## F11A10.5, Protein ST7 homolog, Caenorhabditis elegans [Q19337]

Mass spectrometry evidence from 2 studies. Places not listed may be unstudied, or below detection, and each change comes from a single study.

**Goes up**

* whole Caenorhabditis elegans worms | ufd-3 mutant vs wild type | 1.7x (n=3)

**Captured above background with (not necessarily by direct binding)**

* streptavidin pull-downs of biotinylated proteins from whole L4/young adult Caenorhabditis elegans MP3 strain | SUTU-7::TurboID pull-down vs SEC-61.B TurboID control | 1200x (n=3)
* streptavidin pull-downs of biotinylated proteins from whole L4/young adult Caenorhabditis elegans MP3 strain | SUTU-7::TurboID pull-down in maco-1 mutant vs SEC-61.B TurboID control | 1400x (n=3)